## Targeted metabolite panel of whole young female Drosophila melanogaster

Virgin female Drosophila melanogaster from several separate lines were reared on banana medium and frozen whole at 5 days after eclosion. Small polar metabolites were extracted with water and methanol and measured by targeted HILIC LC-MS/MS in multiple-reaction-monitoring mode. Each replicate is a different line of the species.

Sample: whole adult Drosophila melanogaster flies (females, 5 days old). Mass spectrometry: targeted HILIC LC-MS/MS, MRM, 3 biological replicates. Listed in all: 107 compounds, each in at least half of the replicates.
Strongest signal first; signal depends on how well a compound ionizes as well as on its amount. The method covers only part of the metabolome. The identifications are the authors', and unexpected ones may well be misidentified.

Histidine
Proline
Arginine
Glutamine
CAR 2:0
Hexose phosphate
AMP
1-Methyladenosine
Glutamic acid
Adenosine
Choline
Inosine
Sucrose
Lysine
Carnitine
Histamine
Xanthurenic acid
Glucose
Uric acid
Alanine
Taurine
Phenylalanine
Leucine
Succinic acid
Serine
Glycerol 3-phosphate
Guanosine
Isoleucine
Tyrosine
Pipecolic acid
Adenine
Pantothenic acid
Tryptophan
Kynurenine
Asparagine
Acetylcholine
3-Hydroxykynurenine
5-Aminovaleric acid
Glutathione
Aspartic acid
Methionine
Threonine
4-Pyridoxic acid
IMP
Ribose 5-phosphate
2-Hydroxyglutaric acid
2-Oxoglutaric acid
Xanthine
Valine
Lactic acid
Cytidine
Trimethylamine
Putrescine
Ornithine
4-Hydroxybutyric acid
Glutathione disulfide
Dimethylglycine
Glycine
Agmatine
1-Methylhistidine or 3-Methylhistidine
Biotin
Xanthosine
Uridine
Hypoxanthine
Nicotinamide
Azelaic acid
Allantoin
Isovaleric acid
Anthranilic acid
Glyceraldehyde 3-phosphate
Cadaverine
Acetoacetic acid
Benzoic acid
Cystine
Inositol
3-Aminoisobutyric acid
Citrulline
Glyceric acid
CMP
Sorbitol
Homocysteine
Adipic acid
Pyruvic acid
GMP
ADP
Glucuronic acid
Homovanillic acid
Citraconic acid
Nicotinic acid
Linolenic acid
Myristic acid
Glutaric acid
Tryptamine
Cysteinylglycine
Sarcosine
Glyceraldehyde
Fumaric acid
Oxaloacetic acid
Heptadecanoic acid
Deoxycarnitine
2-Hydroxyisovaleric acid
Uracil
Leucic acid
GABA
Cystathionine
dCMP
3-Methyl-2-oxovaleric acid

Free amino acids lead the panel, with histidine, proline, arginine and glutamine on top; proline is a major fuel of insect flight muscle. Acetylcarnitine, AMP and hexose phosphates are also prominent. Xanthurenic acid and 3-hydroxykynurenine belong to the tryptophan–kynurenine route that supplies ommochrome eye pigments.